# Trypanosoma cruzi Uncharacterized protein (C4B63_38g80) [A0A2V2V772]

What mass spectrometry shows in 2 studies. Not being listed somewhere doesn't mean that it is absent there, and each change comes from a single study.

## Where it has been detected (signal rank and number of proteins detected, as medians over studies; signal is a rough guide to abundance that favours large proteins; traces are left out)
trypomastigotes — #1000 of 2300 (1 study)
cultured cells (Trypanosoma cruzi with Rattus norvegicus) — #1200 of 3100 (1 study)
cultured cells — #1600 of 3200 (1 study)

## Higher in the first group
metacyclic trypomastigotes vs epimastigotes [Trypanosoma cruzi Sylvio X10 metacyclic trypomastigotes purified from culture vs Trypanosoma cruzi Sylvio X10 epimastigotes from axenic culture]: 5.7x (n=4)
amastigotes vs epimastigotes [Trypanosoma cruzi Sylvio X10 amastigotes purified from infected H9-C2 cardiomyocyte cultures vs Trypanosoma cruzi Sylvio X10 epimastigotes from axenic culture]: 9.1x (n=4)
cell-derived trypomastigotes vs epimastigotes [Trypanosoma cruzi Sylvio X10 cell culture-derived trypomastigotes from infected H9-C2 cardiomyocyte cultures vs Trypanosoma cruzi Sylvio X10 epimastigotes from axenic culture]: 14x (n=4)